## rpiA, Ribose-5-phosphate isomerase A, Escherichia coli [P0A7Z0]

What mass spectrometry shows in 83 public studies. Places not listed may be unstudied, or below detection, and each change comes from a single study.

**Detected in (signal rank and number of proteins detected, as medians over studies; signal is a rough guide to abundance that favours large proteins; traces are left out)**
• cultured cells (Escherichia coli with Escherichia phage hildybeyeler) [#300 of 2400 (1 study)]
• cultured cells [#320 of 1600 (71 studies, middle half 240 to 430)]
• cultured cells (Escherichia coli with Escherichia virus T7) [#440 of 2700 (1 study)]
• cultured cells (Escherichia coli with Eggerthella lenta) [#320 of 1300 (1 study)]
• biofilm [#480 of 2100 (2 studies, 370 to 590)]
• adhered cells [#350 of 1000 (1 study)]
• cultured cells (Escherichia coli with Piromyces finnis) [#570 of 1600 (1 study)]
• SNU-C5 cells (Homo sapiens with Escherichia coli) [#5600 of 9100 (1 study)]

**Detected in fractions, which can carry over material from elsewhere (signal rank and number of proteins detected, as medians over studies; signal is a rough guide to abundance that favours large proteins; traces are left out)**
• cultured cells, Tris-soluble fraction [#150 of 830 (1 study)]
• cultured cells, 50S ribosomal subunits [#150 of 560 (1 study)]
• cultured cells, cell surface [#190 of 700 (1 study)]
• cultured cells, extracellular vesicles [#200 of 750 (1 study)]
• cultured cells, insoluble fraction [#350 of 2000 (2 studies, 310 to 380)]
• cultured cells, soluble fraction [#390 of 2100 (1 study)]
• cultured cells, 20S particles [#320 of 1100 (1 study)]
• culture medium (Escherichia phage lambda with Escherichia coli) [#400 of 1500 (1 study)]

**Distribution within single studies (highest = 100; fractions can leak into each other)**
• fractions of cultured cells: Tris-soluble fraction 100, Tris/Triton X-100-soluble fraction 4

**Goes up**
• Escherichia coli K-12 cells | editing-deficient IleRS vs wild-type IleRS, both with clpB deletion and valine added | 1.6x (n=4)
• Escherichia coli K-12 cells | editing-deficient IleRS vs wild-type IleRS, both with clpB deletion and norvaline added | 1.5x (n=4)
• Escherichia coli K-12 cells | valine added vs no addition, editing-deficient IleRS with clpB deletion | 1.7x (n=4)
• Escherichia coli K-12 cells | norvaline added vs no addition, editing-deficient IleRS with clpB deletion | 1.6x (n=4)
• Escherichia coli K-12 cells | norvaline added vs no addition, editing-deficient IleRS | 1.6x (n=4)
• Escherichia coli K-12 DH5α cells grown in M9LB medium | exponential phase vs lag phase | 1.3x (n=3)
• human SNU-C5 colorectal cancer cells | EPEC-1 infection (2 h) vs uninfected | 15x (n=2)
• human SNU-C5 colorectal cancer cells | EPEC-2 infection (2 h) vs uninfected | 12x (n=2)
• human SNU-C5 colorectal cancer cells | EPEC-1 TirAA infection (2 h) vs uninfected | 18x (n=2)

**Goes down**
• Escherichia coli W3110 Δrha cells carrying a rhamnose-inducible expression vector, grown in LB | periplasmic hGH production (OmpA signal peptide) vs empty vector | 2.3x (n=3)
• Escherichia coli K-12 MG1655 cells grown in Gutnick minimal medium and nitrogen-starved for 24 h | sdsR deletion vs wild type | 1.3x (n=3)
• formatotrophic engineered Escherichia coli strains carrying a mevalonate pathway plasmid, grown on formate and glucose | K4M-derived strains (cnFDH) vs K4e parent (psFDH), during mevalonate production | 1.8x (n=4)
• engineered formatotrophic Escherichia coli K4 strains carrying the mevalonate pathway plasmid | K4M* strain vs K4e parental strain, during mevalonate production | 1.6x (n=4)
• engineered formatotrophic Escherichia coli K4 strains carrying the mevalonate pathway plasmid | evolved K4Me1 vs K4e parental strain, during mevalonate production | 2x (n=4)
• engineered formatotrophic Escherichia coli K4 strains carrying the mevalonate pathway plasmid | evolved K4Me2 vs K4e parental strain, during mevalonate production | 1.8x (n=4)
• engineered formatotrophic Escherichia coli K4 strains | K4M* strain vs K4e parental strain | 1.7x (n=3); this study has 2 more such comparisons

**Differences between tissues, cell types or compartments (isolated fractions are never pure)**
• Escherichia coli K-12 MG1655 cells grown in LB to early stationary phase | Tris/Triton X-100-soluble fraction vs Tris-soluble fraction | 15x lower (n=3)